**Os02g0586500 – Small nuclear ribonucleoprotein Sm D1, Oryza sativa [A0A0P0VL01]**

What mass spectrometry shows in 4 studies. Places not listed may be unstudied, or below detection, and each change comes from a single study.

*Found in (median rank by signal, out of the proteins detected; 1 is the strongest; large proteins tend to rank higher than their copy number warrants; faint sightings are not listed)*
seedling	no. 2100 of 4200 (1 study)
leaf	no. 4900 of 7500 (3 studies, 3300 to 5500)

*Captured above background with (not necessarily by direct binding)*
pull-downs from native extracts of 2-week-old rice seedlings | pull-down from GPX1-overexpressing line vs wild type | 6.9× (n=3)